# XP_017292352.1 – protein disulfide-isomerase, Kryptolebias marmoratus

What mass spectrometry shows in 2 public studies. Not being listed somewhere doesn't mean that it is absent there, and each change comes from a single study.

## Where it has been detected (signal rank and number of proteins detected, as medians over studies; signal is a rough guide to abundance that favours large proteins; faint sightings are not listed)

- liver — no. 13 of 800 (1 study)
- gonad — no. 23 of 370 (1 study)
- brain — no. 190 of 810 (1 study)
- forebrain — no. 780 of 1200 (1 study)